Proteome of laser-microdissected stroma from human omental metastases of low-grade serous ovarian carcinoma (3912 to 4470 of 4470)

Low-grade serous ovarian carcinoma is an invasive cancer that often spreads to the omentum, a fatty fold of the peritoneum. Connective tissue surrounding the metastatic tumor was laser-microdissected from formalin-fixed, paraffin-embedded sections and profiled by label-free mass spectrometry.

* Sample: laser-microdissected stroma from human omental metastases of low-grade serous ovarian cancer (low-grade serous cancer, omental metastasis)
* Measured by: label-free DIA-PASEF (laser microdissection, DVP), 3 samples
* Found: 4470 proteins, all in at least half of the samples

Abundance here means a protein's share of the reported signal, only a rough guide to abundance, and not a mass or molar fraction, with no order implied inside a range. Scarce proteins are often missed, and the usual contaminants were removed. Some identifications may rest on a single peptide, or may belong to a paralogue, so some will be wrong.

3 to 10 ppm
* A0A0J9YY99 – Ig-like domain-containing protein
* AARS2 – Alanine--tRNA ligase, mitochondrial
* ABCA13 – ATP-binding cassette sub-family A member 13
* ABCA8 – ABC-type organic anion transporter ABCA8
* ABCF2 – ATP-binding cassette sub-family F member 2
* ACAD8 – Isobutyryl-CoA dehydrogenase, mitochondrial
* ADAM17 – Disintegrin and metalloproteinase domain-containing protein 17
* ADARB1 – Double-stranded RNA-specific editase 1
* ADCK2 – Uncharacterized aarF domain-containing protein kinase 2
* ADGRE5 – Adhesion G protein-coupled receptor E5
* ADGRL2 – Adhesion G protein-coupled receptor L2
* ADO – 2-aminoethanethiol dioxygenase
* ADPGK – ADP-dependent glucokinase
* AGO3 – Protein argonaute-3
* AGPS – Alkyldihydroxyacetonephosphate synthase, peroxisomal
* AKT2 – RAC-beta serine/threonine-protein kinase
* ALG11 – GDP-Man:Man(3)GlcNAc(2)-PP-Dol alpha-1,2-mannosyltransferase
* ALG9 – Alpha-1,2-mannosyltransferase ALG9
* ALKBH5 – RNA demethylase ALKBH5
* ALOX5 – Polyunsaturated fatty acid 5-lipoxygenase
* ALPL – Alkaline phosphatase, tissue-nonspecific isozyme
* ANK3 – Ankyrin-3
* ANKRD13A – Ankyrin repeat domain-containing protein 13A
* ANKRD6 – Ankyrin repeat domain-containing protein 6
* ANKS1A – Ankyrin repeat and SAM domain-containing protein 1A
* ANO10 – Anoctamin-10
* AP3M2 – AP-3 complex subunit mu-2
* APOO – MICOS complex subunit MIC26
* ARAF – Serine/threonine-protein kinase A-Raf
* ARFIP2 – Arfaptin-2
* ARHGAP4 – Rho GTPase-activating protein 4
* ARHGEF12 – Rho guanine nucleotide exchange factor 12
* ARMC1 – Armadillo repeat-containing protein 1
* ARMC8 – Armadillo repeat-containing protein 8
* ARMCX3 – Armadillo repeat-containing X-linked protein 3
* ARSL – Arylsulfatase L
* AS3MT – Arsenite methyltransferase
* ASAP3 – Arf-GAP with SH3 domain, ANK repeat and PH domain-containing protein 3
* ASCC1 – Activating signal cointegrator 1 complex subunit 1
* ASCC3 – Activating signal cointegrator 1 complex subunit 3
* ASH2L – Set1/Ash2 histone methyltransferase complex subunit ASH2
* ASNS – Asparagine synthetase [glutamine-hydrolyzing]
* ATAD1 – Outer mitochondrial transmembrane helix translocase
* ATP6V1F – V-type proton ATPase subunit F
* ATRX – Transcriptional regulator ATRX
* BABAM2 – BRISC and BRCA1-A complex member 2
* BBS2 – BBSome complex member BBS2
* BCAS3 – BCAS3 microtubule associated cell migration factor
* BCKDHA – 2-oxoisovalerate dehydrogenase subunit alpha, mitochondrial
* BCKDK – Branched-chain alpha-ketoacid dehydrogenase kinase
* BCS1L – Mitochondrial chaperone BCS1
* BID – BH3-interacting domain death agonist
* BLOC1S1 – Biogenesis of lysosome-related organelles complex 1 subunit 1
* BNIP3L – BCL2/adenovirus E1B 19 kDa protein-interacting protein 3-like
* BRCC3 – Lys-63-specific deubiquitinase BRCC36
* BTD – Biotinidase
* BYSL – Bystin
* C19orf12 – Protein C19orf12
* C6orf47 – Uncharacterized protein C6orf47
* CAMK2G – Calcium/calmodulin-dependent protein kinase type II subunit gamma
* CBL – E3 ubiquitin-protein ligase CBL
* CD151 – CD151 antigen
* CDC42BPA – Serine/threonine-protein kinase MRCK alpha
* CDH13 – Cadherin-13
* CDK5 – Cyclin-dependent kinase 5
* CDK7 – Cyclin-dependent kinase 7
* CDKN2AIP – CDKN2A-interacting protein
* CEMIP2 – Cell surface hyaluronidase CEMIP2
* CES1P1 – Putative inactive carboxylesterase 4
* CHPF2 – Chondroitin sulfate glucuronyltransferase
* CIAO2A – Cytosolic iron-sulfur assembly component 2A
* CLASP1 – CLIP-associating protein 1
* CLPB – Mitochondrial disaggregase
* CLPTM1L – Lipid scramblase CLPTM1L
* COG1 – Conserved oligomeric Golgi complex subunit 1
* COG2 – Conserved oligomeric Golgi complex subunit 2
* CPM – Carboxypeptidase M
* CPNE9 – Copine-9
* CPT2 – Carnitine O-palmitoyltransferase 2, mitochondrial
* CPZ – Carboxypeptidase Z
* CRACD – Capping protein-inhibiting regulator of actin dynamics
* CSF1R – Macrophage colony-stimulating factor 1 receptor
* CTDP1 – RNA polymerase II subunit A C-terminal domain phosphatase
* CTNNAL1 – Alpha-catulin
* CTPS2 – CTP synthase 2
* CUSTOS – Protein CUSTOS
* CWC15 – Spliceosome-associated protein CWC15 homolog
* CXXC1 – CXXC-type zinc finger protein 1
* CYFIP2 – Cytoplasmic FMR1-interacting protein 2
* CYGB – Cytoglobin
* CYRIA – CYFIP-related Rac1 interactor A
* DAB2IP – Disabled homolog 2-interacting protein
* DDX18 – ATP-dependent RNA helicase DDX18
* DDX24 – ATP-dependent RNA helicase DDX24
* DDX39A – ATP-dependent RNA helicase DDX39A
* DDX56 – Probable ATP-dependent RNA helicase DDX56
* DERL3 – Derlin-3
* DHX36 – ATP-dependent DNA/RNA helicase DHX36
* DIAPH2 – Protein diaphanous homolog 2
* DIDO1 – Death-inducer obliterator 1
* DIMT1 – Dimethyladenosine transferase
* DIS3L2 – DIS3-like exonuclease 2
* DNAJC9 – DnaJ homolog subfamily C member 9
* DNMT1 – DNA (cytosine-5)-methyltransferase 1
* DOCK10 – Dedicator of cytokinesis protein 10
* DOCK5 – Dedicator of cytokinesis protein 5
* DOCK8 – Dedicator of cytokinesis protein 8
* DOK2 – Docking protein 2
* DVL3 – Segment polarity protein dishevelled homolog DVL-3
* EARS2 – Nondiscriminating glutamyl-tRNA synthetase EARS2, mitochondrial
* EDEM3 – ER degradation-enhancing alpha-mannosidase-like protein 3
* EFL1 – Elongation factor-like GTPase 1
* EHD3 – EH domain-containing protein 3
* EIF2AK4 – eIF-2-alpha kinase GCN2
* ENPEP – Glutamyl aminopeptidase
* EP300/CREBBP – Histone acetyltransferase p300
* EPDR1 – Mammalian ependymin-related protein 1
* EPS8L1 – Epidermal growth factor receptor kinase substrate 8-like protein 1
* ERCC2 – General transcription and DNA repair factor IIH helicase subunit XPD
* ERLEC1 – Endoplasmic reticulum lectin 1
* EXOSC9 – Exosome complex component RRP45
* F11R – Junctional adhesion molecule A
* FAM107B – Protein FAM107B
* FAM120C – Constitutive coactivator of PPAR-gamma-like protein 2
* FAM20B – Glycosaminoglycan xylosylkinase
* FAM98A – Protein FAM98A
* FAS – Tumor necrosis factor receptor superfamily member 6
* FAT1 – Protocadherin Fat 1
* FBN3 – Fibrillin-3
* FBXO2 – F-box only protein 2
* FBXO3 – F-box only protein 3
* FCGR1A – High affinity immunoglobulin gamma Fc receptor I
* FCHO2 – F-BAR domain only protein 2
* FCHSD1 – F-BAR and double SH3 domains protein 1
* FDX2 – Ferredoxin-2, mitochondrial
* FIBIN – Fin bud initiation factor homolog
* FMNL3 – Formin-like protein 3
* FMO1 – Flavin-containing monooxygenase 1
* FN3K – Fructosamine-3-kinase
* FOCAD – Focadhesin
* FOSL2 – Fos-related antigen 2
* FOXP1 – Forkhead box protein P1
* GABPA – GA-binding protein alpha chain
* GALC – Galactocerebrosidase
* GALNT7 – N-acetylgalactosaminyltransferase 7
* GALT – Galactose-1-phosphate uridylyltransferase
* GASK1B – Golgi-associated kinase 1B
* GEMIN4 – Gem-associated protein 4
* GHITM – Growth hormone-inducible transmembrane protein
* GIGYF2 – GRB10-interacting GYF protein 2
* GIMAP8 – GTPase IMAP family member 8
* GOLGA7 – Golgin subfamily A member 7
* GPAA1 – GPI-anchor transamidase component GPAA1
* GPC4 – Glypican-4
* GPLD1 – Phosphatidylinositol-glycan-specific phospholipase D
* GRIPAP1 – GRIP1-associated protein 1
* GRSF1 – G-rich sequence factor 1
* GSK3A – Glycogen synthase kinase-3 alpha
* GTF2F1 – General transcription factor IIF subunit 1
* GTF3C1 – General transcription factor 3C polypeptide 1
* GTF3C3 – General transcription factor 3C polypeptide 3
* GTF3C4 – General transcription factor 3C polypeptide 4
* GTF3C5 – General transcription factor 3C polypeptide 5
* GXYLT2 – Glucoside xylosyltransferase 2
* HDAC3 – Histone deacetylase 3
* HEATR3 – HEAT repeat-containing protein 3
* HECTD3 – E3 ubiquitin-protein ligase HECTD3
* HEXIM1 – Protein HEXIM1
* HGFAC – Hepatocyte growth factor activator serine protease
* HGSNAT – Heparan-alpha-glucosaminide N-acetyltransferase
* HIKESHI – Protein Hikeshi
* HINT3 – Adenosine 5'-monophosphoramidase HINT3
* HK3 – Hexokinase-3
* HLA-E – HLA class I histocompatibility antigen, alpha chain E
* HOMER3 – Homer protein homolog 3
* HSD17B8 – (3R)-3-hydroxyacyl-CoA dehydrogenase
* HSDL1 – Inactive hydroxysteroid dehydrogenase-like protein 1
* IFT140 – Intraflagellar transport protein 140 homolog
* IGHV3-64D – Immunoglobulin heavy variable 3-64D
* IGLV5-45 – Immunoglobulin lambda variable 5-45
* IGLV6-57 – Immunoglobulin lambda variable 6-57
* ILVBL – 2-hydroxyacyl-CoA lyase 2
* IMP3 – U3 small nucleolar ribonucleoprotein protein IMP3
* IMPDH1 – Inosine-5'-monophosphate dehydrogenase 1
* INSR – Insulin receptor
* INTS3 – Integrator complex subunit 3
* INTS8 – Integrator complex subunit 8
* ITCH – E3 ubiquitin-protein ligase Itchy homolog
* JAGN1 – Protein jagunal homolog 1
* JAK1 – Tyrosine-protein kinase JAK1
* KBTBD11 – Kelch repeat and BTB domain-containing protein 11
* KDELR1 – ER lumen protein-retaining receptor 1
* KDELR2 – ER lumen protein-retaining receptor 2
* KDM1A – Lysine-specific histone demethylase 1A
* KDM3B – Lysine-specific demethylase 3B
* KIF16B – Kinesin-like protein KIF16B
* KIF26B – Kinesin-like protein KIF26B
* KLC2 – Kinesin light chain 2
* KLHL22 – Kelch-like protein 22
* KYAT3 – Kynurenine--oxoglutarate transaminase 3
* LAD1 – Ladinin-1
* LARP4B – La-related protein 4B
* LCAT – Phosphatidylcholine-sterol acyltransferase
* LIG3 – DNA ligase 3
* LIMK1 – LIM domain kinase 1
* LRSAM1 – E3 ubiquitin-protein ligase LRSAM1
* LTBP3 – Latent-transforming growth factor beta-binding protein 3
* MAD1L1 – Mitotic spindle assembly checkpoint protein MAD1
* MAD2L1 – Mitotic spindle assembly checkpoint protein MAD2A
* MAN1B1 – Endoplasmic reticulum mannosyl-oligosaccharide 1,2-alpha-mannosidase
* MAP2 – Microtubule-associated protein 2
* MAP4K1 – Mitogen-activated protein kinase kinase kinase kinase 1
* MBD1 – Methyl-CpG-binding domain protein 1
* MBD2 – Methyl-CpG-binding domain protein 2
* MCEE – Methylmalonyl-CoA epimerase, mitochondrial
* MCM2 – DNA replication licensing factor MCM2
* MCM4 – DNA replication licensing factor MCM4
* MCM5 – DNA replication licensing factor MCM5
* MCM6 – DNA replication licensing factor MCM6
* MED1 – Mediator of RNA polymerase II transcription subunit 1
* MED12 – Mediator of RNA polymerase II transcription subunit 12
* MED20 – Mediator of RNA polymerase II transcription subunit 20
* METAP1 – Methionine aminopeptidase 1
* METRNL – Meteorin-like protein
* METTL13 – eEF1A lysine and N-terminal methyltransferase
* METTL3 – N(6)-adenosine-methyltransferase catalytic subunit METTL3
* MFSD1 – Lysosomal dipeptide transporter MFSD1
* MMAB – Corrinoid adenosyltransferase MMAB
* MMP19 – Matrix metalloproteinase-19
* MMRN2 – Multimerin-2
* MOCS2 – Molybdopterin synthase catalytic subunit
* MPDU1 – Mannose-P-dolichol utilization defect 1 protein
* MPP1 – 55 kDa erythrocyte membrane protein
* MRGPRF – Mas-related G-protein coupled receptor member F
* MRPL24 – Large ribosomal subunit protein uL24m
* MRPL27 – Large ribosomal subunit protein bL27m
* MRPL34 – Large ribosomal subunit protein bL34m
* MRPL45 – Large ribosomal subunit protein mL45
* MRPL49 – Large ribosomal subunit protein mL49
* MRPS22 – Small ribosomal subunit protein mS22
* MRPS27 – Small ribosomal subunit protein mS27
* MRPS28 – Small ribosomal subunit protein bS1m
* MRPS33 – Small ribosomal subunit protein mS33
* MSI2 – RNA-binding protein Musashi homolog 2
* MST1 – Hepatocyte growth factor-like protein
* MT-CO3 – Cytochrome c oxidase subunit 3
* MTFR1L – Mitochondrial fission regulator 1-like
* MTHFD1L – Monofunctional C1-tetrahydrofolate synthase, mitochondrial
* MTHFR – Methylenetetrahydrofolate reductase (NADPH)
* MTMR3 – Phosphatidylinositol-3,5-bisphosphate 3-phosphatase MTMR3
* MTX1 – Metaxin-1
* MVK – Mevalonate kinase
* MZT2B – Mitotic-spindle organizing protein 2B
* NACC1 – Nucleus accumbens-associated protein 1
* NAV1 – Neuron navigator 1
* NCAM2 – Neural cell adhesion molecule 2
* NCF1B/NCF1C/NCF1 – Putative neutrophil cytosol factor 1B
* NCF2 – Neutrophil cytosol factor 2
* NDEL1 – Nuclear distribution protein nudE-like 1
* NDUFA11 – NADH dehydrogenase [ubiquinone] 1 alpha subcomplex subunit 11
* NDUFAF3 – NADH dehydrogenase [ubiquinone] 1 alpha subcomplex assembly factor 3
* NDUFB1 – NADH dehydrogenase [ubiquinone] 1 beta subcomplex subunit 1
* NDUFB8 – NADH dehydrogenase [ubiquinone] 1 beta subcomplex subunit 8, mitochondrial
* NF2 – Merlin
* NFATC4 – Nuclear factor of activated T-cells, cytoplasmic 4
* NGLY1 – Peptide-N(4)-(N-acetyl-beta-glucosaminyl)asparagine amidase
* NOL6 – Nucleolar protein 6
* NPC1 – NPC intracellular cholesterol transporter 1
* NQO1 – NAD(P)H dehydrogenase [quinone] 1
* NUB1 – NEDD8 ultimate buster 1
* NUBP2 – Cytosolic Fe-S cluster assembly factor NUBP2
* NUDT18 – 8-oxo-dGDP phosphatase NUDT18
* NUDT19 – Acyl-coenzyme A diphosphatase NUDT19
* NUFIP2 – FMR1-interacting protein NUFIP2
* NUP35 – Nucleoporin NUP35
* OCRL – Inositol polyphosphate 5-phosphatase OCRL
* OGT – UDP-N-acetylglucosamine--peptide N-acetylglucosaminyltransferase 110 kDa subunit
* OPLAH – 5-oxoprolinase
* OSBPL10 – Oxysterol-binding protein-related protein 10
* OSBPL2 – Oxysterol-binding protein-related protein 2
* PAAF1 – Proteasomal ATPase-associated factor 1
* PADI2 – Protein-arginine deiminase type-2
* PANK4 – 4'-phosphopantetheine phosphatase
* PARD3 – Partitioning defective 3 homolog
* PARD6B – Partitioning defective 6 homolog beta
* PCDHGC3 – Protocadherin gamma-C3
* PCYOX1L – Prenylcysteine oxidase 1-like
* PDCL3 – Phosducin-like protein 3
* PDGFRA – Platelet-derived growth factor receptor alpha
* PDP1 – [Pyruvate dehydrogenase [acetyl-transferring]]-phosphatase 1, mitochondrial
* PDZRN4/PDZRN3 – PDZ domain-containing RING finger protein 4
* PFDN4 – Prefoldin subunit 4
* PHF14 – PHD finger protein 14
* PHF2 – Lysine-specific demethylase PHF2
* PHF23 – PHD finger protein 23
* PIK3C3 – Phosphatidylinositol 3-kinase catalytic subunit type 3
* PIK3CD – Phosphatidylinositol 4,5-bisphosphate 3-kinase catalytic subunit delta isoform
* PIK3R4 – Phosphoinositide 3-kinase regulatory subunit 4
* PIP5K1C – Phosphatidylinositol 4-phosphate 5-kinase type-1 gamma
* PKD2 – Polycystin-2
* PKP4 – Plakophilin-4
* PLAU – Urokinase-type plasminogen activator
* PLEK – Pleckstrin
* PLSCR4 – Phospholipid scramblase 4
* PNMA8B – Paraneoplastic antigen-like protein 8B
* PODNL1 – Podocan-like protein 1
* POLDIP2 – Polymerase delta-interacting protein 2
* POMT1 – Isoform of Q9Y6A1, Dolichyl-phosphate-mannose--protein mannosyltransferase
* PPIE – Peptidyl-prolyl cis-trans isomerase E
* PPIL4 – Peptidyl-prolyl cis-trans isomerase-like 4
* PPM1B – Protein phosphatase 1B
* PPP3CC – Serine/threonine-protein phosphatase 2B catalytic subunit gamma isoform
* PPP6R3 – Serine/threonine-protein phosphatase 6 regulatory subunit 3
* PRKD2 – Serine/threonine-protein kinase D2
* PROC – Vitamin K-dependent protein C
* PRPF38B – Pre-mRNA-splicing factor 38B
* PRPS2 – Ribose-phosphate pyrophosphokinase 2
* PSMD10 – 26S proteasome non-ATPase regulatory subunit 10
* PTGR3 – Prostaglandin reductase 3
* PTPN12 – Tyrosine-protein phosphatase non-receptor type 12
* PTPRE – Receptor-type tyrosine-protein phosphatase epsilon
* PTPRK – Receptor-type tyrosine-protein phosphatase kappa
* PTPRZ1 – Receptor-type tyrosine-protein phosphatase zeta
* PTRH2 – Peptidyl-tRNA hydrolase 2, mitochondrial
* PXN – Paxillin
* PYCR2 – Pyrroline-5-carboxylate reductase 2
* PYCR3 – Pyrroline-5-carboxylate reductase 3
* QPCT – Glutaminyl-peptide cyclotransferase
* QPCTL – Glutaminyl-peptide cyclotransferase-like protein
* RAB12 – Ras-related protein Rab-12
* RAB22A – Ras-related protein Rab-22A
* RAB4B – Ras-related protein Rab-4B
* RAB6B – Ras-related protein Rab-6B
* RABEP1 – Rab GTPase-binding effector protein 1
* RABGEF1 – Rab5 GDP/GTP exchange factor
* RAE1 – mRNA export factor RAE1
* RANBP10 – Ran-binding protein 10
* RASA1 – Ras GTPase-activating protein 1
* RASA3 – Ras GTPase-activating protein 3
* RASAL3 – RAS protein activator like-3
* RASGRF1 – Ras-specific guanine nucleotide-releasing factor 1
* RBM27 – RNA-binding protein 27
* RBM34 – RNA-binding protein 34
* REEP3 – Receptor expression-enhancing protein 3
* RELCH – RAB11-binding protein RELCH
* RELL1 – RELT-like protein 1
* REPS1 – RalBP1-associated Eps domain-containing protein 1
* RILPL1 – RILP-like protein 1
* RIN1 – Ras and Rab interactor 1
* RMDN1 – Regulator of microtubule dynamics protein 1
* RNASEH2B – Ribonuclease H2 subunit B
* RNF14 – E3 ubiquitin-protein ligase RNF14
* RNF20 – E3 ubiquitin-protein ligase BRE1A
* RNMT – mRNA cap guanine-N(7) methyltransferase
* RNPS1 – RNA-binding protein with serine-rich domain 1
* RPAP3 – RNA polymerase II-associated protein 3
* RPP30 – Ribonuclease P protein subunit p30
* RRAS2 – Ras-related protein R-Ras2
* RRM1 – Ribonucleoside-diphosphate reductase large subunit
* RRP1 – Ribosomal RNA processing protein 1 homolog A
* RSF1 – Remodeling and spacing factor 1
* RUFY3 – Protein RUFY3
* RXRB – Retinoic acid receptor RXR-beta
* SAMD9 – Sterile alpha motif domain-containing protein 9
* SAMD9L – Sterile alpha motif domain-containing protein 9-like
* SBF1 – Myotubularin-related protein 5
* SBF2 – Myotubularin-related protein 13
* SCPEP1 – Retinoid-inducible serine carboxypeptidase
* SCYL2 – SCY1-like protein 2
* SDCBP – Syntenin-1
* SDF2 – Stromal cell-derived factor 2
* SDF4 – 45 kDa calcium-binding protein
* SDSL – Serine dehydratase-like
* SEH1L – Nucleoporin SEH1
* SEMA3C – Semaphorin-3C
* SEPTIN1 – Septin-1
* SERPINA10 – Protein Z-dependent protease inhibitor
* SERPINE1 – Plasminogen activator inhibitor 1
* SGTA – Small glutamine-rich tetratricopeptide repeat-containing protein alpha
* SHC1 – SHC-transforming protein 1
* SHTN1 – Shootin-1
* SLC12A2 – Solute carrier family 12 member 2
* SLC12A4 – Solute carrier family 12 member 4
* SLC12A9 – Solute carrier family 12 member 9
* SLC30A6 – Zinc transporter 6
* SLC30A9 – Proton-coupled zinc antiporter SLC30A9, mitochondrial
* SLC39A14 – Metal cation symporter ZIP14
* SLC67A1 – Solute carrier family 67 member A1
* SMAD1/SMAD5 – Mothers against decapentaplegic homolog 1
* SMAD4 – Mothers against decapentaplegic homolog 4
* SMPDL3B – Acid sphingomyelinase-like phosphodiesterase 3b
* SMYD3 – Histone-lysine N-methyltransferase SMYD3
* SNX29 – Sorting nexin-29
* SOAT1 – Sterol O-acyltransferase 1
* SORL1 – Sortilin-related receptor
* SPATA20 – Spermatogenesis-associated protein 20
* SQSTM1 – Sequestosome-1
* SREK1 – Splicing regulatory glutamine/lysine-rich protein 1
* STAM – Signal transducing adapter molecule 1
* STEAP3 – Metalloreductase STEAP3
* STK11IP – Serine/threonine-protein kinase 11-interacting protein
* STK25 – Serine/threonine-protein kinase 25
* STK3 – Serine/threonine-protein kinase 3
* STON1 – Stonin-1
* STXBP2 – Syntaxin-binding protein 2
* SULF2 – Extracellular sulfatase Sulf-2
* SUPT4H1 – Transcription elongation factor SPT4
* SURF6 – Surfeit locus protein 6
* SYDE1 – Rho GTPase-activating protein SYDE1
* SYTL4 – Synaptotagmin-like protein 4
* TACO1 – Translational activator of cytochrome c oxidase 1
* TACSTD2 – Tumor-associated calcium signal transducer 2
* TAF9/TAF9B – Transcription initiation factor TFIID subunit 9
* TANC2 – Protein TANC2
* TAOK1 – Serine/threonine-protein kinase TAO1
* TARS2 – Threonine--tRNA ligase, mitochondrial
* TASOR – Protein TASOR
* TBC1D13 – TBC1 domain family member 13
* TCAF1 – TRPM8 channel-associated factor 1
* TCF25 – Ribosome quality control complex subunit TCF25
* TCP11L1 – T-complex protein 11-like protein 1
* TERF2 – Telomeric repeat-binding factor 2
* THAP11 – THAP domain-containing protein 11
* THOC3 – THO complex subunit 3
* THOC5 – THO complex subunit 5
* TIMM22 – Mitochondrial import inner membrane translocase subunit Tim22
* TIMM29 – Mitochondrial import inner membrane translocase subunit Tim29
* TMBIM6 – Bax inhibitor 1
* TMEM165 – Putative divalent cation/proton antiporter TMEM165
* TMEM63A – Mechanosensitive cation channel TMEM63A
* TMOD1 – Tropomodulin-1
* TMX2 – Thioredoxin-related transmembrane protein 2
* TNPO2 – Transportin-2
* TOMM40 – Mitochondrial import receptor subunit TOM40 homolog
* TOMM5 – Mitochondrial import receptor subunit TOM5 homolog
* TOR1AIP2 – Torsin-1A-interacting protein 2
* TOR1B – Torsin-1B
* TP53I11 – Tumor protein p53-inducible protein 11
* TRAFD1 – TRAF-type zinc finger domain-containing protein 1
* TRAPPC11 – Trafficking protein particle complex subunit 11
* TRAPPC12 – Trafficking protein particle complex subunit 12
* TRAPPC8 – Trafficking protein particle complex subunit 8
* TRIM2 – Tripartite motif-containing protein 2
* TRIM3 – Tripartite motif-containing protein 3
* TRIM38 – E3 ubiquitin-protein ligase TRIM38
* TRIP11 – Thyroid receptor-interacting protein 11
* TRMT1 – tRNA (guanine(26)-N(2))-dimethyltransferase
* TRMT10C – tRNA methyltransferase 10 homolog C
* TRMT112 – Multifunctional methyltransferase subunit TRM112-like protein
* TRRAP – Transformation/transcription domain-associated protein
* TRUB1 – Pseudouridylate synthase TRUB1
* TSC22D1 – TSC22 domain family protein 1
* TSFM – Elongation factor Ts, mitochondrial
* TSR1 – Pre-rRNA-processing protein TSR1 homolog
* TTC28 – Tetratricopeptide repeat protein 28
* TUBB2B – Tubulin beta-2B chain
* TXNDC9 – Thioredoxin domain-containing protein 9
* UBE3A – Ubiquitin-protein ligase E3A
* UBR1 – E3 ubiquitin-protein ligase UBR1
* UCHL5 – Ubiquitin carboxyl-terminal hydrolase isozyme L5
* UEVLD – Ubiquitin-conjugating enzyme E2 variant 3
* UFSP2 – Ufm1-specific protease 2
* UNC5B – Netrin receptor UNC5B
* USP1 – Ubiquitin carboxyl-terminal hydrolase 1
* USP12/USP46 – Ubiquitin carboxyl-terminal hydrolase 12
* USP19 – Ubiquitin carboxyl-terminal hydrolase 19
* USP47 – Ubiquitin carboxyl-terminal hydrolase 47
* VBP1 – Prefoldin subunit 3
* VPS33B – Vacuolar protein sorting-associated protein 33B
* VSIG4 – V-set and immunoglobulin domain-containing protein 4
* WDR11 – WD repeat-containing protein 11
* WDR36 – WD repeat-containing protein 36
* WIZ – Protein Wiz
* WTAP – Pre-mRNA-splicing regulator WTAP
* XPO5 – Exportin-5
* YIF1B – Protein YIF1B
* YME1L1 – ATP-dependent zinc metalloprotease YME1L1
* ZC3H11A – Zinc finger CCCH domain-containing protein 11A
* ZC3H14 – Zinc finger CCCH domain-containing protein 14
* ZC3H18 – Zinc finger CCCH domain-containing protein 18
* ZDHHC5 – Palmitoyltransferase ZDHHC5
* ZFP91 – E3 ubiquitin-protein ligase ZFP91

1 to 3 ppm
* AASS – Alpha-aminoadipic semialdehyde synthase, mitochondrial
* ABCB10 – ATP-binding cassette sub-family B member 10, mitochondrial
* ABCB7 – Iron-sulfur clusters transporter ABCB7, mitochondrial
* ADGRG1 – Adhesion G-protein coupled receptor G1
* ADISSP – Adipose-secreted signaling protein
* ADNP – Activity-dependent neuroprotector homeobox protein
* AGAP3 – Arf-GAP with GTPase, ANK repeat and PH domain-containing protein 3
* AKR1C3 – Aldo-keto reductase family 1 member C3
* ANKRD26 – Ankyrin repeat domain-containing protein 26
* ARSB – Arylsulfatase B
* ATG16L1 – Autophagy-related protein 16-1
* ATG5 – Autophagy protein 5
* BIRC6 – Dual E2 ubiquitin-conjugating enzyme/E3 ubiquitin-protein ligase BIRC6
* C8orf82 – UPF0598 protein C8orf82
* CCDC197 – Uncharacterized protein CCDC197
* CDC23 – Cell division cycle protein 23 homolog
* CDK2AP1 – Cyclin-dependent kinase 2-associated protein 1
* CDKN2A – Cyclin-dependent kinase inhibitor 2A
* CHD1L – Chromodomain-helicase-DNA-binding protein 1-like
* COPS7B – COP9 signalosome complex subunit 7b
* DHX57 – Putative ATP-dependent RNA helicase DHX57
* DPH1 – 2-(3-amino-3-carboxypropyl)histidine synthase subunit 1
* DYM – Dymeclin
* EIF3M – Eukaryotic translation initiation factor 3 subunit M
* FAM118B – Protein FAM118B
* FAM210B – Protein FAM210B, mitochondrial
* FIG4 – Polyphosphoinositide phosphatase
* FSIP2 – Fibrous sheath-interacting protein 2
* GLA – Alpha-galactosidase A
* GNPNAT1 – Glucosamine 6-phosphate N-acetyltransferase
* GPAT4 – Glycerol-3-phosphate acyltransferase 4
* GRAMD1A – Protein Aster-A
* GXYLT1 – Glucoside xylosyltransferase 1
* IFIT5 – Interferon-induced protein with tetratricopeptide repeats 5
* IFT25 – Intraflagellar transport protein 25 homolog
* IGKV6D-21/IGKV6D-41 – Immunoglobulin kappa variable 6D-21
* IQSEC1 – IQ motif and SEC7 domain-containing protein 1
* ITM2B – Integral membrane protein 2B
* LRRC57 – Leucine-rich repeat-containing protein 57
* LSM12 – Protein LSM12
* MAP3K20 – Mitogen-activated protein kinase kinase kinase 20
* MFAP5 – Microfibrillar-associated protein 5
* MOB4 – MOB-like protein phocein
* MRPL47 – Large ribosomal subunit protein uL29m
* MRPL55 – Large ribosomal subunit protein mL55
* OTUD6B – Deubiquitinase OTUD6B
* PELO – Protein pelota homolog
* PHLDB2 – Pleckstrin homology-like domain family B member 2
* PIGU – GPI-anchor transamidase component PIGU
* PIK3CA – Phosphatidylinositol 4,5-bisphosphate 3-kinase catalytic subunit alpha isoform
* PLEKHM2 – Pleckstrin homology domain-containing family M member 2
* POLB – DNA polymerase beta
* PPP1R10 – Serine/threonine-protein phosphatase 1 regulatory subunit 10
* PPP4R2 – Serine/threonine-protein phosphatase 4 regulatory subunit 2
* PSMG2 – Proteasome assembly chaperone 2
* PTPMT1 – Phosphatidylglycerophosphatase and protein-tyrosine phosphatase 1
* RFC2 – Replication factor C subunit 2
* RIPK1 – Receptor-interacting serine/threonine-protein kinase 1
* RNF170 – E3 ubiquitin-protein ligase RNF170
* RNF31 – E3 ubiquitin-protein ligase RNF31
* SAMD4B – Protein Smaug homolog 2
* SAP30BP – SAP30-binding protein
* SFT2D3 – Vesicle transport protein SFT2C
* SLC2A10 – Solute carrier family 2, facilitated glucose transporter member 10
* SMARCD3 – SWI/SNF-related matrix-associated actin-dependent regulator of chromatin subfamily D member 3
* SNCA – Alpha-synuclein
* STK17B – Serine/threonine-protein kinase 17B
* TIMMDC1 – Complex I assembly factor TIMMDC1, mitochondrial
* TSC1 – Hamartin
* VPS37C – Vacuolar protein sorting-associated protein 37C
* VSNL1 – Visinin-like protein 1
* WDR59 – GATOR2 complex protein WDR59
* ZEB2 – Zinc finger E-box-binding homeobox 2
* ZNF579 – Zinc finger protein 579
* ZNRD2 – Protein ZNRD2

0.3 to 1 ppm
* RECK – Reversion-inducing cysteine-rich protein with Kazal motifs
* SIGLEC1 – Sialoadhesin